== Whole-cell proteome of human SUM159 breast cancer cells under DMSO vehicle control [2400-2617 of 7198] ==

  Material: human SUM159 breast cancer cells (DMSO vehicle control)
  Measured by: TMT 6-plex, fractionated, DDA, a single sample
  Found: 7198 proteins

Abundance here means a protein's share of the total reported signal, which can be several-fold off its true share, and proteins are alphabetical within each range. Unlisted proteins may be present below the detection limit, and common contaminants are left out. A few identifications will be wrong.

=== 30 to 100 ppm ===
symbol,name
ACOT13,Acyl-coenzyme A thioesterase 13
ADD1,Alpha-adducin
AKAP8L,A-kinase anchor protein 8-like
ALDH4A1,"Delta-1-pyrroline-5-carboxylate dehydrogenase, mitochondrial"
ANAPC1,Anaphase-promoting complex subunit 1
ANKLE2,Ankyrin repeat and LEM domain-containing protein 2
ANKRD50,Ankyrin repeat domain-containing protein 50
APOOL,MICOS complex subunit
ARFGAP1,ADP-ribosylation factor GTPase-activating protein 1
ARFIP1,Arfaptin-1
ARHGEF10,Rho guanine nucleotide exchange factor 10
ARID2,AT-rich interactive domain-containing protein 2
ASH2L,Set1/Ash2 histone methyltransferase complex subunit ASH2
ASPM,Abnormal spindle-like microcephaly-associated protein
ATG3,Ubiquitin-like-conjugating enzyme ATG3
ATM,Serine-protein kinase ATM
ATP5ME,"ATP synthase F(0) complex subunit e, mitochondrial"
ATP6V1H,V-type proton ATPase subunit H
B2M,Beta-2-microglobulin
BABAM1,BRISC and BRCA1-A complex member 1
BAG6,Large proline-rich protein BAG6
BCAP29,B-cell receptor-associated protein 29
BCL2L13,Bcl-2-like protein 13
BLM,RecQ-like DNA helicase BLM
BROX,BRO1 domain-containing protein BROX
C1GALT1C1,C1GALT1-specific chaperone 1
CASP8,Caspase-8
CBX2,Chromobox protein homolog 2
CCDC12,"Coiled-coil domain containing 12, isoform CRA_a"
CCDC137,Coiled-coil domain-containing protein 137
CCDC50,Coiled-coil domain-containing protein 50
CD59,CD59 glycoprotein
CENPH,Centromere protein H
CFAP298,Cilia- and flagella-associated protein 298
CISD1,CDGSH iron-sulfur domain-containing protein 1
CLCC1,Chloride channel CLIC-like protein 1
CLPTM1L,Lipid scramblase CLPTM1L
COA4,"Cytochrome c oxidase assembly factor 4 homolog, mitochondrial"
COG1,Conserved oligomeric Golgi complex subunit 1
COL6A2,Collagen alpha-2(VI) chain
CTBP2,C-terminal-binding protein 2
DCTD,Deoxycytidylate deaminase
DDX31,ATP-dependent DNA helicase DDX31
DIS3L2,DIS3-like exonuclease 2
DNAAF5,Dynein axonemal assembly factor 5
DNAJA3,"DnaJ homolog subfamily A member 3, mitochondrial"
DNAJC10,DnaJ homolog subfamily C member 10
DPF2,Zinc finger protein ubi-d4
DYNC2H1,Cytoplasmic dynein 2 heavy chain 1
EHBP1L1,EH domain-binding protein 1-like protein 1
EIF2AK4,eIF-2-alpha kinase GCN2
ELF1,ETS-related transcription factor Elf-1
ELP2,Elongator complex protein 2
EPHX1,Epoxide hydrolase 1
ERCC2,General transcription and DNA repair factor IIH helicase subunit XPD
F8W031,DUF3456 domain-containing protein
FAHD1,"Oxaloacetate tautomerase FAHD1, mitochondrial"
FAM3C,Protein FAM3C
FGD4,"FYVE, RhoGEF and PH domain-containing protein 4"
FKBP8,Peptidyl-prolyl cis-trans isomerase FKBP8
FMNL2,Formin-like protein 2
FOSL1,Fos-related antigen 1
GLYR1,Cytokine-like nuclear factor N-PAC
GMPR2,GMP reductase
GNL1,Guanine nucleotide-binding protein-like 1
GOLGA5,Golgin subfamily A member 5
GPX8,Probable glutathione peroxidase 8
GRIPAP1,GRIP1-associated protein 1
GSTM1,Glutathione S-transferase Mu 1
GTPBP10,GTP-binding protein 10
INCENP,Inner centromere protein
INTS13,Integrator complex subunit 13
IRF2BP2,Interferon regulatory factor 2-binding protein 2
ITGB3,Integrin beta-3
ITSN2,Intersectin-2
JAK1,Tyrosine-protein kinase JAK1
JMJD1C,Probable JmjC domain-containing histone demethylation protein 2C
KANK2,KN motif and ankyrin repeat domain-containing protein 2
KIF1BP,KIF1-binding protein
KIFC1,Kinesin-like protein KIFC1
KNOP1,Lysine-rich nucleolar protein 1
LACTB2,Endoribonuclease LACTB2
LAMP1,Lysosome-associated membrane glycoprotein 1
LCMT1,Leucine carboxyl methyltransferase 1
LIN7C,Protein lin-7 homolog C
MAD1L1,Mitotic spindle assembly checkpoint protein MAD1
MAD2L1,Mitotic spindle assembly checkpoint protein MAD2A
MAEA,Macrophage erythroblast attacher
MAP2K1,Dual specificity mitogen-activated protein kinase kinase 1
MAP2K3,Dual specificity mitogen-activated protein kinase kinase 3
MAPRE2,Microtubule-associated protein RP/EB family member 2
MAVS,Mitochondrial antiviral-signaling protein
MBD2,Methyl-CpG-binding domain protein 2
METTL14,N(6)-adenosine-methyltransferase non-catalytic subunit METTL14
METTL3,N(6)-adenosine-methyltransferase catalytic subunit METTL3
MIOS,GATOR2 complex protein MIOS
MOCS2,Molybdopterin synthase catalytic subunit
MORC3,MORC family CW-type zinc finger protein 3
MORF4L2,Mortality factor 4-like protein 2
MRPL28,Large ribosomal subunit protein bL28m
MRPL45,"39S ribosomal protein L45, mitochondrial"
MRPL49,Large ribosomal subunit protein mL49
MRPS18A,Large ribosomal subunit protein mL66
MTX1,Metaxin-1
NAXE,NAD(P)H-hydrate epimerase
NCOR1,Nuclear receptor corepressor 1
NDUFV1,"NADH dehydrogenase [ubiquinone] flavoprotein 1, mitochondrial"
NENF,Neudesin
NEPRO,Nucleolus and neural progenitor protein
NF1,Neurofibromin
NFIX,Nuclear factor 1 X-type
NFX1,Transcriptional repressor NF-X1
NHP2,H/ACA ribonucleoprotein complex subunit 2
NME1,Nucleoside diphosphate kinase A
NMI,N-myc-interactor
NOC4L,Nucleolar complex protein 4 homolog
NOM1,Nucleolar MIF4G domain-containing protein 1
NOP9,Nucleolar protein 9
NUF2,Kinetochore protein Nuf2
NUFIP1,FMR1-interacting protein NUFIP1
NUP37,Nucleoporin Nup37
NUP58,Nucleoporin p58/p45
ORC3,Origin recognition complex subunit 3
PCLAF,PCNA-associated factor
PDXDC1,Pyridoxal-dependent decarboxylase domain-containing protein 1
PEPD,Xaa-Pro dipeptidase
PFDN1,Prefoldin subunit 1
PHF5A,PHD finger-like domain-containing protein 5A
PHKB,Phosphorylase b kinase regulatory subunit beta
PI4K2A,Phosphatidylinositol 4-kinase type 2-alpha
PKP3,Plakophilin-3
PLCB3,"1-phosphatidylinositol 4,5-bisphosphate phosphodiesterase beta-3"
POLA2,DNA polymerase alpha subunit B
POLR2C,DNA-directed RNA polymerase II subunit RPB3
PPAN-P2RY11,HCG2039996
PPIL3,Peptidyl-prolyl cis-trans isomerase
PPP4R1,Serine/threonine-protein phosphatase 4 regulatory subunit 1
PREPL,Prolyl endopeptidase-like
PRIM1,DNA primase small subunit
PRKRA,Interferon-inducible double-stranded RNA-dependent protein kinase activator A
PRPF38B,Pre-mRNA-splicing factor 38B
PRPSAP1,Phosphoribosyl pyrophosphate synthase-associated protein 1
PSMD9,26S proteasome non-ATPase regulatory subunit 9
PTPN14,Tyrosine-protein phosphatase non-receptor type 14
PTRHD1,Putative peptidyl-tRNA hydrolase PTRHD1
PURB,Transcriptional regulator protein Pur-beta
RAB11FIP5,Rab11 family-interacting protein 5
RAB12,Ras-related protein Rab-12
RAB5A,Ras-related protein Rab-5A
RARS2,"Probable arginine--tRNA ligase, mitochondrial"
RASA1,Ras GTPase-activating protein 1
RBM4B,RNA-binding protein 4B
RCN3,Reticulocalbin-3
RETSAT,"All-trans-retinol 13,14-reductase"
RFC3,Replication factor C subunit 3
RHEB,GTP-binding protein Rheb
RHOC,Rho-related GTP-binding protein RhoC
RIMOC1,RAB7A-interacting MON1-CCZ1 complex subunit 1
RIPOR1,Rho family-interacting cell polarization regulator 1
RNF113A,E3 ubiquitin-protein ligase RNF113A
RNF214,RING finger protein 214
RPL29,Large ribosomal subunit protein eL29
RPS27L,40S ribosomal protein S27
RTFDC1,Protein RTF2 homolog
S100A2,Protein S100-A2
SCARB1,Scavenger receptor class B member 1
SCCPDH,Saccharopine dehydrogenase-like oxidoreductase
SEC24B,Protein transport protein Sec24B
SF3B6,Splicing factor 3B subunit 6
SGTB,Small glutamine-rich tetratricopeptide repeat-containing protein beta
SLC27A4,Long-chain fatty acid transport protein 4
SLC30A1,Proton-coupled zinc antiporter SLC30A1
SMARCAD1,SWI/SNF-related matrix-associated actin-dependent regulator of chromatin subfamily A containing DEAD/H box 1
SMIM12,Small integral membrane protein 12
SMN1,Survival motor neuron protein
SNAP29,Synaptosomal-associated protein 29
SNRPB,Small nuclear ribonucleoprotein-associated proteins B and B'
SNRPF,Small nuclear ribonucleoprotein F
SPAG5,Sperm-associated antigen 5
SPC25,Kinetochore protein Spc25
SRP14,Signal recognition particle 14 kDa protein
STARD13,StAR-related lipid transfer protein 13
STX5,Syntaxin-5
STXBP1,Syntaxin-binding protein 1
STXBP3,Syntaxin-binding protein 3
SUCLG1,"Succinate--CoA ligase [ADP/GDP-forming] subunit alpha, mitochondrial"
SYNPO,Synaptopodin
TAOK1,Serine/threonine-protein kinase TAO1
TARS2,"Threonine--tRNA ligase, mitochondrial"
TECR,Very-long-chain enoyl-CoA reductase
TIMM21,Mitochondrial import inner membrane translocase subunit Tim21
TKFC,Triokinase/FMN cyclase
TMED4,Transmembrane emp24 domain-containing protein 4
TMEM30A,Cell cycle control protein 50A
TMX2,Thioredoxin-related transmembrane protein 2
TNIP1,TNFAIP3-interacting protein 1
TOMM22,Mitochondrial import receptor subunit TOM22 homolog
TP53RK,EKC/KEOPS complex subunit TP53RK
TRAPPC3,Trafficking protein particle complex subunit 3
TUBB2A,Tubulin beta-2A chain
TYMP,Thymidine phosphorylase
U2AF1,Splicing factor U2AF 35 kDa subunit
UBE2T,Ubiquitin-conjugating enzyme E2 T
UBQLN1,Ubiquilin-1
USP11,Ubiquitin carboxyl-terminal hydrolase 11
USP4,Ubiquitin carboxyl-terminal hydrolase 4
VPS11,"Vacuolar protein sorting 11 (Yeast), isoform CRA_a"
VPS37B,Vacuolar protein sorting-associated protein 37B
VPS45,Vacuolar protein sorting-associated protein 45
VPS4A,Vacuolar protein sorting-associated protein 4A
VWA9,Integrator complex subunit 14
WDR82,WD repeat-containing protein 82
ZBTB11,Zinc finger and BTB domain-containing protein 11
ZCCHC8,Zinc finger CCHC domain-containing protein 8
ZFYVE16,Zinc finger FYVE domain-containing protein 16
ZNF106,Zinc finger protein 106
ZNF598,E3 ubiquitin-protein ligase ZNF598
ZNF830,Zinc finger protein 830